Title: ctc-1 (FACT complex subunit ctc-1) in Neurospora crassa [Q7RWW0]

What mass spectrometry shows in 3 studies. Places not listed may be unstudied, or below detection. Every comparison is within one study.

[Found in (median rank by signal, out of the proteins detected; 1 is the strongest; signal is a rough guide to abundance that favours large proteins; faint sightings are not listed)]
conidia — no. 920 of 3600 (1 study)
mycelium — no. 1100 of 3600 (1 study)
cultured cells — no. 1300 of 3200 (2 studies, 1000 to 1600)